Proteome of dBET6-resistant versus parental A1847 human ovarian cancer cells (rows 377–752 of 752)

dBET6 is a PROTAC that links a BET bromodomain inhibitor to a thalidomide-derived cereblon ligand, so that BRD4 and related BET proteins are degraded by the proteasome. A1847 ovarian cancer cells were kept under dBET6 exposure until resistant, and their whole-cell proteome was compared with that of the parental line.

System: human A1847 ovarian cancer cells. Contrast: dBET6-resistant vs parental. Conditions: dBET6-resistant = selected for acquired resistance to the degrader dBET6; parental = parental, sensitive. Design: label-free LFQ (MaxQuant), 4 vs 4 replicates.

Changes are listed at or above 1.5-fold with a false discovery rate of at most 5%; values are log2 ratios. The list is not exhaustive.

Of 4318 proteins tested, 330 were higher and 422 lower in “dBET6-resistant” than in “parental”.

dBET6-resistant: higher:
- RELCH – RAB11-binding protein RELCH | +0.8
- ACSF3 – Malonate--CoA ligase ACSF3, mitochondrial | +0.8
- FNBP1 – Formin-binding protein 1 | +0.8
- USP48 – Ubiquitin carboxyl-terminal hydrolase 48 | +0.8
- CCDC86 – Coiled-coil domain-containing protein 86 | +0.8
- RCL1 – RNA 3'-terminal phosphate cyclase-like protein | +0.8
- DGKA – Diacylglycerol kinase alpha | +0.8
- CSTF2 – Cleavage stimulation factor subunit 2 | +0.8
- RBM19 – Probable RNA-binding protein 19 | +0.8
- FKBP1A – Peptidyl-prolyl cis-trans isomerase FKBP1A | +0.8
- ABCB7 – Iron-sulfur clusters transporter ABCB7, mitochondrial | +0.8
- LGMN – Legumain | +0.8
- RFX1 – MHC class II regulatory factor RFX1 | +0.8
- PIK3R1 – Phosphatidylinositol 3-kinase regulatory subunit alpha | +0.8
- BAZ2A – Bromodomain adjacent to zinc finger domain protein 2A | +0.8
- ATP6V1H – V-type proton ATPase subunit H | +0.8
- TOMM22 – Mitochondrial import receptor subunit TOM22 homolog | +0.8
- METTL17 – Ribosome assembly protein METTL17, mitochondrial | +0.8
- SRPK1 – SRSF protein kinase 1 | +0.8
- LRRFIP1 – Leucine-rich repeat flightless-interacting protein 1 | +0.8
- TOMM70 – Mitochondrial import receptor subunit TOM70 | +0.8
- WASHC2A – WASH complex subunit 2A | +0.8
- GIGYF2 – GRB10-interacting GYF protein 2 | +0.8
- HSPA4L – Heat shock 70 kDa protein 4L | +0.8
- RGS10 – Regulator of G-protein signaling 10 | +0.8
- PIN4 – Peptidyl-prolyl cis-trans isomerase NIMA-interacting 4 | +0.8
- PRKAR1A – cAMP-dependent protein kinase type I-alpha regulatory subunit | +0.8
- IARS2 – Isoleucine--tRNA ligase, mitochondrial | +0.7
- MVD – Diphosphomevalonate decarboxylase | +0.7
- NSFL1C – NSFL1 cofactor p47 | +0.7
- ASPH – Aspartyl/asparaginyl beta-hydroxylase | +0.7
- NT5DC1 – 5'-nucleotidase domain-containing protein 1 | +0.7
- CCNDBP1 – Cyclin-D1-binding protein 1 | +0.7
- SUMF2 – Inactive C-alpha-formylglycine-generating enzyme 2 | +0.7
- GNAI1 – Guanine nucleotide-binding protein G(i) subunit alpha-1 | +0.7
- KIF22 – Kinesin-like protein KIF22 | +0.7
- EML4 – Echinoderm microtubule-associated protein-like 4 | +0.7
- ZC3H11A – Zinc finger CCCH domain-containing protein 11A | +0.7
- JPT2 – Jupiter microtubule associated homolog 2 | +0.7
- STX7 – Syntaxin-7 | +0.7
- NUP54 – Nucleoporin p54 | +0.7
- HNRNPF – Heterogeneous nuclear ribonucleoprotein F | +0.7
- CCDC134 – Coiled-coil domain-containing protein 134 | +0.7
- AFDN – Afadin | +0.7
- TGFB1 – Transforming growth factor beta-1 proprotein | +0.7
- ELOVL5 – Very long chain fatty acid elongase 5 | +0.7
- TERF2IP – Telomeric repeat-binding factor 2-interacting protein 1 | +0.7
- MCM3 – DNA replication licensing factor MCM3 | +0.7
- DDX19A – ATP-dependent RNA helicase DDX19A | +0.7
- UQCC4 – Ubiquinol-cytochrome c reductase complex assembly factor 4 | +0.7
- MRPL38 – Large ribosomal subunit protein mL38 | +0.7
- SIRT5 – NAD-dependent protein deacylase sirtuin-5, mitochondrial | +0.7
- STAMBP – STAM-binding protein | +0.7
- KIF23 – Kinesin-like protein KIF23 | +0.7
- KPNA2 – Importin subunit alpha-1 | +0.7
- ACSL3 – Fatty acid CoA ligase Acsl3 | +0.7
- HOOK3 – Protein Hook homolog 3 | +0.7
- POLR1G – DNA-directed RNA polymerase I subunit RPA34 | +0.7
- CNOT4 – CCR4-NOT transcription complex subunit 4 | +0.7
- MCM5 – DNA replication licensing factor MCM5 | +0.7
- TBK1 – Serine/threonine-protein kinase TBK1 | +0.7
- CCDC88A – Girdin | +0.7
- MRPL2 – Large ribosomal subunit protein uL2m | +0.7
- LEMD3 – Inner nuclear membrane protein Man1 | +0.7
- PALM2AKAP2 – PALM2-AKAP2 fusion protein | +0.7
- LYN – Tyrosine-protein kinase Lyn | +0.7
- YPEL5 – Protein yippee-like 5 | +0.7
- IDH3B – Isocitrate dehydrogenase [NAD] subunit beta, mitochondrial | +0.7
- RRP1 – Ribosomal RNA processing protein 1 homolog A | +0.7
- DVL2 – Segment polarity protein dishevelled homolog DVL-2 | +0.7
- PPP1R18 – Phostensin | +0.7
- TSC2 – Tuberin | +0.7
- KLC2 – Kinesin light chain 2 | +0.7
- GATC – Glutamyl-tRNA(Gln) amidotransferase subunit C, mitochondrial | +0.7
- HEBP2 – Heme-binding protein 2 | +0.7
- CORO7 – Coronin-7 | +0.7
- CCAR2 – Cell cycle and apoptosis regulator protein 2 | +0.7
- SMG9 – Nonsense-mediated mRNA decay factor SMG9 | +0.7
- IFT56 – Intraflagellar transport protein 56 | +0.7
- NFKB2 – Nuclear factor NF-kappa-B p100 subunit | +0.7
- THOC1 – THO complex subunit 1 | +0.7
- ABRAXAS2 – BRISC complex subunit Abraxas 2 | +0.7
- ADRM1 – Proteasomal ubiquitin receptor ADRM1 | +0.7
- CHCHD2/CHCHD2P9 – Coiled-coil-helix-coiled-coil-helix domain-containing protein 2 | +0.7
- ARFGAP2 – ADP-ribosylation factor GTPase-activating protein 2 | +0.7
- TBL2 – Transducin beta-like protein 2 | +0.6
- ACOT13 – Acyl-coenzyme A thioesterase 13 | +0.6
- NUF2 – Kinetochore protein Nuf2 | +0.6
- YWHAZ – 14-3-3 protein zeta/delta | +0.6
- GSDMD – Gasdermin-D | +0.6
- ENO2 – Gamma-enolase | +0.6
- TNFRSF12A – Tumor necrosis factor receptor superfamily member 12A | +0.6
- RMDN1 – Regulator of microtubule dynamics protein 1 | +0.6
- ITSN2 – Intersectin-2 | +0.6
- BTF3L4 – Transcription factor BTF3 homolog 4 | +0.6
- FDFT1 – Squalene synthase | +0.6
- RTN4 – Reticulon-4 | +0.6
- WDR12 – Ribosome biogenesis protein WDR12 | +0.6
- APRT – Adenine phosphoribosyltransferase | +0.6
- EIF2B3 – Translation initiation factor eIF2B subunit gamma | +0.6
- NLE1 – Notchless protein homolog 1 | +0.6
- LARP7 – La-related protein 7 | +0.6
- POLR3A – DNA-directed RNA polymerase III subunit RPC1 | +0.6
- USO1 – General vesicular transport factor p115 | +0.6
- EDF1 – Endothelial differentiation-related factor 1 | +0.6
- MIA2 – Melanoma inhibitory activity protein 2 | +0.6
- RRM2 – Ribonucleoside-diphosphate reductase subunit M2 | +0.6
- CNOT3 – CCR4-NOT transcription complex subunit 3 | +0.6
- WAPL – Wings apart-like protein homolog | +0.6
- QSOX2 – Sulfhydryl oxidase 2 | +0.6
- TSG101 – Tumor susceptibility gene 101 protein | +0.6
- TPX2 – Targeting protein for Xklp2 | +0.6
- SRP72 – Signal recognition particle subunit SRP72 | +0.6
- ALDH18A1 – Delta-1-pyrroline-5-carboxylate synthase | +0.6
- DHRS7B – Dehydrogenase/reductase SDR family member 7B | +0.6
- CNBP – CCHC-type zinc finger nucleic acid binding protein | +0.6
- CD59 – CD59 glycoprotein | +0.6
- PPM1G – Protein phosphatase 1G | +0.6
- MRPL41 – Large ribosomal subunit protein mL41 | +0.6
- EEA1 – Early endosome antigen 1 | +0.6
- UAP1 – UDP-N-acetylhexosamine pyrophosphorylase | +0.6
- NHERF2 – Na(+)/H(+) exchange regulatory cofactor NHE-RF2 | +0.6
- RAB2A – Ras-related protein Rab-2A | +0.6
- PELP1 – Proline-, glutamic acid- and leucine-rich protein 1 | +0.6
- ZC3HAV1 – Zinc finger CCCH-type antiviral protein 1 | +0.6
- TBC1D4 – TBC1 domain family member 4 | +0.6
- VPS37B – Vacuolar protein sorting-associated protein 37B | +0.6
- SART1 – U4/U6.U5 tri-snRNP-associated protein 1 | +0.6
- OSBP – Oxysterol-binding protein 1 | +0.6
- QTRT1 – Queuine tRNA-ribosyltransferase catalytic subunit 1 | +0.6
- NUDCD1 – NudC domain-containing protein 1 | +0.6
- CENPE – Centromere-associated protein E | +0.6
- ATP6V0A2 – V-type proton ATPase 116 kDa subunit a 2 | +0.6
- ARID1A – AT-rich interactive domain-containing protein 1A | +0.6
- NQO1 – NAD(P)H dehydrogenase [quinone] 1 | +0.6
- MFN2 – Mitofusin-2 | +0.6
- BAG2 – BAG family molecular chaperone regulator 2 | +0.6
- ITGAV – Integrin alpha-V | +0.6
- SCAMP4 – Secretory carrier-associated membrane protein 4 | +0.6
- FXR1 – RNA-binding protein FXR1 | +0.6
- VARS1 – Valine--tRNA ligase | +0.6

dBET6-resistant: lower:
- SRSF5 – Serine/arginine-rich splicing factor 5 | -1.1
- PLS3 – Plastin-3 | -1.1
- MRPL43 – Large ribosomal subunit protein mL43 | -1.1
- ANKRD28 – Serine/threonine-protein phosphatase 6 regulatory ankyrin repeat subunit A | -1.1
- WWC1 – Protein KIBRA | -1.1
- CAND1 – Cullin-associated NEDD8-dissociated protein 1 | -1.1
- NADK2 – NAD kinase 2, mitochondrial | -1.1
- CPSF7 – Cleavage and polyadenylation specificity factor subunit 7 | -1.1
- ABHD12 – Lysophosphatidylserine lipase ABHD12 | -1.1
- SNRPD1 – Small nuclear ribonucleoprotein Sm D1 | -1.1
- RAB3B – Ras-related protein Rab-3B | -1.1
- ATP5MF – ATP synthase F(0) complex subunit f, mitochondrial | -1.1
- TTI2 – TELO2-interacting protein 2 | -1.1
- TIPRL – TIP41-like protein | -1.0
- F3 – Tissue factor | -1.0
- RPS12 – Small ribosomal subunit protein eS12 | -1.0
- BIN1 – Myc box-dependent-interacting protein 1 | -1.0
- CNN3 – Calponin-3 | -1.0
- PLEC – Plectin | -1.0
- SUOX – Sulfite oxidase, mitochondrial | -1.0
- GPC1 – Glypican-1 | -1.0
- LPCAT4 – Lysophospholipid acyltransferase LPCAT4 | -1.0
- FLNB – Filamin-B | -1.0
- LGALS3 – Galectin-3 | -1.0
- QSOX1 – Sulfhydryl oxidase 1 | -1.0
- JMJD6 – Bifunctional arginine demethylase and lysyl-hydroxylase JMJD6 | -1.0
- TANGO6 – Transport and Golgi organization protein 6 homolog | -1.0
- ARPC1A – Actin-related protein 2/3 complex subunit 1A | -1.0
- HSD17B12 – Very-long-chain 3-oxoacyl-CoA reductase | -1.0
- TUBB3 – Tubulin beta-3 chain | -1.0
- RPS3A – Small ribosomal subunit protein eS1 | -1.0
- SLC25A24 – Mitochondrial adenyl nucleotide antiporter SLC25A24 | -1.0
- GUK1 – Guanylate kinase | -1.0
- RAI14 – Ankycorbin | -1.0
- ANAPC1 – Anaphase-promoting complex subunit 1 | -1.0
- XRCC6 – X-ray repair cross-complementing protein 6 | -1.0
- CAPN1 – Calpain-1 catalytic subunit | -1.0
- PRKCA – Protein kinase C alpha type | -1.0
- HINT1 – Adenosine 5'-monophosphoramidase HINT1 | -1.0
- CLIC4 – Chloride intracellular channel protein 4 | -1.0
- PDE6D – Retinal rod rhodopsin-sensitive cGMP 3',5'-cyclic phosphodiesterase subunit delta | -1.0
- RAD50 – DNA repair protein RAD50 | -1.0
- EIF2AK2 – Interferon-induced, double-stranded RNA-activated protein kinase | -1.0
- ACTR2 – Actin-related protein 2 | -1.0
- RHOF – Rho-related GTP-binding protein RhoF | -1.0
- SAR1A – Small COPII coat GTPase SAR1A | -1.0
- RBM38/RBM24 – RNA-binding protein 38 | -1.0
- GPX1 – Glutathione peroxidase 1 | -1.0
- NDRG1 – Protein NDRG1 | -1.0
- FNBP1L – Formin-binding protein 1-like | -0.9
- HPRT1 – Hypoxanthine-guanine phosphoribosyltransferase | -0.9
- GLO1 – Lactoylglutathione lyase | -0.9
- WDR41 – WD repeat-containing protein 41 | -0.9
- RAB1B/RAB1C – Ras-related protein Rab-1B | -0.9
- ERBIN – Erbin | -0.9
- PSMA3 – Proteasome subunit alpha type-3 | -0.9
- YARS2 – Tyrosine--tRNA ligase, mitochondrial | -0.9
- PSME4 – Proteasome activator complex subunit 4 | -0.9
- PHF6 – PHD finger protein 6 | -0.9
- PEA15 – Astrocytic phosphoprotein PEA-15 | -0.9
- IDH2 – Isocitrate dehydrogenase [NADP], mitochondrial | -0.9
- GNAO1 – Guanine nucleotide-binding protein G(o) subunit alpha | -0.9
- HNRNPH3 – Heterogeneous nuclear ribonucleoprotein H3 | -0.9
- HSD17B4 – Peroxisomal multifunctional enzyme type 2 | -0.9
- BPNT2 – Golgi-resident adenosine 3',5'-bisphosphate 3'-phosphatase | -0.9
- VPS11 – Vacuolar protein sorting-associated protein 11 homolog | -0.9
- PNPLA6 – Patatin-like phospholipase domain-containing protein 6 | -0.9
- TFAM – Transcription factor A, mitochondrial | -0.9
- OXCT1 – Succinyl-CoA:3-ketoacid coenzyme A transferase 1, mitochondrial | -0.9
- GDA – Guanine deaminase | -0.9
- PABPC4 – Polyadenylate-binding protein 4 | -0.9
- FDXR – NADPH:adrenodoxin oxidoreductase, mitochondrial | -0.9
- CALD1 – Caldesmon | -0.9
- RHPN2 – Rhophilin-2 | -0.9
- LDHA – L-lactate dehydrogenase A chain | -0.9
- ANP32E – Acidic leucine-rich nuclear phosphoprotein 32 family member E | -0.9
- MAN1A2 – Mannosyl-oligosaccharide 1,2-alpha-mannosidase IB | -0.9
- ITGA6 – Integrin alpha-6 | -0.9
- SHMT1 – Serine hydroxymethyltransferase, cytosolic | -0.9
- PSAP – Prosaposin | -0.9
- CAT – Catalase | -0.9
- TRIP13 – Pachytene checkpoint protein 2 homolog | -0.9
- LARS1 – Leucine--tRNA ligase, cytoplasmic | -0.9
- SNRPE – Small nuclear ribonucleoprotein E | -0.9
- NELFCD – Negative elongation factor C/D | -0.9
- TPM2 – Tropomyosin beta chain | -0.9
- FADS3 – Fatty acid desaturase 3 | -0.9
- HNRNPA1/HNRNPA1L2 – Heterogeneous nuclear ribonucleoprotein A1 | -0.8
- PDLIM1 – PDZ and LIM domain protein 1 | -0.8
- CAMK1 – Calcium/calmodulin-dependent protein kinase type 1 | -0.8
- NRAS/HRAS/KRAS – GTPase NRas | -0.8
- CDK1 – Cyclin-dependent kinase 1 | -0.8
- MTX2 – Metaxin-2 | -0.8
- MSH3 – DNA mismatch repair protein Msh3 | -0.8
- DSP – Desmoplakin | -0.8
- LAMC1 – Laminin subunit gamma-1 | -0.8
- UMPS – Uridine 5'-monophosphate synthase | -0.8
- FHL1 – Four and a half LIM domains protein 1 | -0.8
- DCTD – Deoxycytidylate deaminase | -0.8
- SPECC1L – Cytospin-A | -0.8
- PSMB2 – Proteasome subunit beta type-2 | -0.8
- WASHC5 – WASH complex subunit 5 | -0.8
- GANAB – Neutral alpha-glucosidase AB | -0.8
- MGMT – Methylated-DNA--protein-cysteine methyltransferase | -0.8
- PRKAR2A – cAMP-dependent protein kinase type II-alpha regulatory subunit | -0.8
- NARS2 – Asparaginyl-tRNA synthetase | -0.8
- TMEM43 – Transmembrane protein 43 | -0.8
- PPP1CA – Serine/threonine-protein phosphatase PP1-alpha catalytic subunit | -0.8
- ARAP1 – Arf-GAP with Rho-GAP domain, ANK repeat and PH domain-containing protein 1 | -0.8
- MTMR12 – Myotubularin-related protein 12 | -0.8
- CWC27 – Spliceosome-associated protein CWC27 homolog | -0.8
- PTAR1 – Protein prenyltransferase alpha subunit repeat-containing protein 1 | -0.8
- ANXA11 – Annexin A11 | -0.8
- PRPSAP2 – Phosphoribosyl pyrophosphate synthase-associated protein 2 | -0.8
- RRAS2 – Ras-related protein R-Ras2 | -0.8
- PARP12 – Protein mono-ADP-ribosyltransferase PARP12 | -0.8
- DR1 – Protein Dr1 | -0.8
- IMPDH2 – Inosine-5'-monophosphate dehydrogenase 2 | -0.8
- DBI – Acyl-CoA-binding protein | -0.8
- POGLUT3 – Protein O-glucosyltransferase 3 | -0.8
- P4HA1 – Prolyl 4-hydroxylase subunit alpha-1 | -0.8
- CPNE1 – Copine-1 | -0.8
- RCOR1/RCOR3 – REST corepressor 1 | -0.8
- PISD – Phosphatidylserine decarboxylase proenzyme, mitochondrial | -0.8
- PTK7 – Inactive tyrosine-protein kinase 7 | -0.8
- TUBB – Tubulin beta chain | -0.8
- RPL27 – Large ribosomal subunit protein eL27 | -0.8
- TPM4 – Tropomyosin alpha-4 chain | -0.8
- EIF3F – Eukaryotic translation initiation factor 3 subunit F | -0.8
- MT-CO2 – Cytochrome c oxidase subunit 2 | -0.8
- NPM1 – Nucleophosmin | -0.8
- POR – NADPH--cytochrome P450 reductase | -0.8
- CMSS1 – Protein CMSS1 | -0.8
- ANKRD13A – Ankyrin repeat domain-containing protein 13A | -0.8
- RPS9 – Small ribosomal subunit protein uS4 | -0.8
- GLMN – Glomulin | -0.7
- FKBP3 – Peptidyl-prolyl cis-trans isomerase FKBP3 | -0.7
- MSLN – Mesothelin | -0.7
- PRPF6 – Pre-mRNA-processing factor 6 | -0.7
- RPS2 – Small ribosomal subunit protein uS5 | -0.7
- CRYZ – Quinone oxidoreductase | -0.7
- RSF1 – Remodeling and spacing factor 1 | -0.7
- EIF3M – Eukaryotic translation initiation factor 3 subunit M | -0.7
- TAMM41 – Phosphatidate cytidylyltransferase, mitochondrial | -0.7
- ACTR3 – Actin-related protein 3 | -0.7
- RAB5A – Ras-related protein Rab-5A | -0.7
- FAU – Ubiquitin-like FUBI-ribosomal protein eS30 fusion protein | -0.7
- ARPC5L – Actin-related protein 2/3 complex subunit 5-like protein | -0.7
- UTRN – Utrophin | -0.7
- PPIA – Peptidyl-prolyl cis-trans isomerase A | -0.7
- RETSAT – All-trans-retinol 13,14-reductase | -0.7
- SPDL1 – Protein Spindly | -0.7
- PSIP1 – PC4 and SFRS1-interacting protein | -0.7
- TYMS – Thymidylate synthase | -0.7
- S100A10 – Protein S100-A10 | -0.7
- PSMB3 – Proteasome subunit beta type-3 | -0.7
- RAB12 – Ras-related protein Rab-12 | -0.7
- SF3A2 – Splicing factor 3A subunit 2 | -0.7
- NRDC – Nardilysin | -0.7
- MOCS2 – Molybdopterin synthase catalytic subunit | -0.7
- ATP5PD – ATP synthase peripheral stalk subunit d, mitochondrial | -0.7
- CDK7 – Cyclin-dependent kinase 7 | -0.7
- RAB3D – Ras-related protein Rab-3D | -0.7
- HARS1 – Histidine--tRNA ligase, cytoplasmic | -0.7
- CD9 – CD9 antigen | -0.7
- PTBP2 – Polypyrimidine tract-binding protein 2 | -0.7
- ARPC5 – Actin-related protein 2/3 complex subunit 5 | -0.7
- CTPS1 – CTP synthase 1 | -0.7
- MICAL3 – [F-actin]-monooxygenase MICAL3 | -0.7
- GID8 – Glucose-induced degradation protein 8 homolog | -0.7
- PDCD5 – Programmed cell death protein 5 | -0.7
- MPRIP – Myosin phosphatase Rho-interacting protein | -0.7
- ZMPSTE24 – CAAX prenyl protease 1 homolog | -0.7
- PTPN1 – Tyrosine-protein phosphatase non-receptor type 1 | -0.7
- JUP – Junction plakoglobin | -0.7
- DDX5 – Probable ATP-dependent RNA helicase DDX5 | -0.7
- TMED10 – Transmembrane emp24 domain-containing protein 10 | -0.7
- DDX3X/DDX3Y – ATP-dependent RNA helicase DDX3X | -0.7
- NLN – Neurolysin, mitochondrial | -0.7
- EIF4G3 – Eukaryotic translation initiation factor 4 gamma 3 | -0.7
- AKR1B1 – Aldo-keto reductase family 1 member B1 | -0.7
- UGP2 – UTP--glucose-1-phosphate uridylyltransferase | -0.7
- RPS7 – Small ribosomal subunit protein eS7 | -0.7
- NOP16 – Nucleolar protein 16 | -0.7
- LGALS1 – Galectin-1 | -0.7
- GPX4 – Phospholipid hydroperoxide glutathione peroxidase GPX4 | -0.7
- EIF4A2 – Eukaryotic initiation factor 4A-II | -0.6
- PLOD3 – Multifunctional procollagen lysine hydroxylase and glycosyltransferase LH3 | -0.6
- ADI1 – Acireductone dioxygenase | -0.6
- GSTO1 – Glutathione S-transferase omega-1 | -0.6
- COPS6 – COP9 signalosome complex subunit 6 | -0.6
- IPO5 – Importin-5 | -0.6
- SWAP70 – Switch-associated protein 70 | -0.6
- CSNK1A1 – Casein kinase I isoform alpha | -0.6
- CDC42EP1 – Cdc42 effector protein 1 | -0.6
- SRM – Spermidine synthase | -0.6
- MRPL4 – Large ribosomal subunit protein uL4m | -0.6
- TRNT1 – CCA tRNA nucleotidyltransferase 1, mitochondrial | -0.6
- ANXA5 – Annexin A5 | -0.6
- ZNF217 – Zinc finger protein 217 | -0.6
- MVP – Major vault protein | -0.6
- PPP3R1 – Calcineurin subunit B type 1 | -0.6
- MISP – Mitotic interactor and substrate of PLK1 | -0.6
- GNAS – Guanine nucleotide-binding protein G(s) subunit alpha isoforms short | -0.6
- MACROH2A1 – Core histone macro-H2A.1 | -0.6
- UFC1 – Ubiquitin-fold modifier-conjugating enzyme 1 | -0.6
- CLPTM1L – Lipid scramblase CLPTM1L | -0.6
- PSMA7 – Proteasome subunit alpha type-7 | -0.6
- PSMA4 – Proteasome subunit alpha type-4 | -0.6
- THOC3 – THO complex subunit 3 | -0.6
- VPS36 – Vacuolar protein-sorting-associated protein 36 | -0.6
- WFS1 – Wolframin | -0.6
- APEH – Acylamino-acid-releasing enzyme | -0.6
- PSMA1 – Proteasome subunit alpha type-1 | -0.6
- SNRPD3 – Small nuclear ribonucleoprotein Sm D3 | -0.6
- ALDH1B1 – Aldehyde dehydrogenase X, mitochondrial | -0.6
- DDX20 – Probable ATP-dependent RNA helicase DDX20 | -0.6
- UBE2I – SUMO-conjugating enzyme UBC9 | -0.6
- MTR – Methionine synthase | -0.6
- SPTBN1 – Spectrin beta chain, non-erythrocytic 1 | -0.6
- TBC1D15 – TBC1 domain family member 15 | -0.6
- HNRNPD – Heterogeneous nuclear ribonucleoprotein D0 | -0.6
- YKT6 – Synaptobrevin homolog YKT6 | -0.6
- STT3B – Dolichyl-diphosphooligosaccharide--protein glycosyltransferase subunit STT3B | -0.6
- HNRNPH1 – Heterogeneous nuclear ribonucleoprotein H | -0.6
- EHD1 – EH domain-containing protein 1 | -0.6
- QRICH1 – Transcriptional regulator QRICH1 | -0.6
- ATRIP – ATR-interacting protein | -0.6
- PHGDH – D-3-phosphoglycerate dehydrogenase | -0.6
- FLOT1 – Flotillin-1 | -0.6
- DNPEP – Aspartyl aminopeptidase | -0.6
- NSUN2 – RNA cytosine C(5)-methyltransferase NSUN2 | -0.6
- NR2F2/NR2F1 – COUP transcription factor 2 | -0.6
- SEC23A – Protein transport protein Sec23A | -0.6
- SNRNP200 – U5 small nuclear ribonucleoprotein 200 kDa helicase | -0.6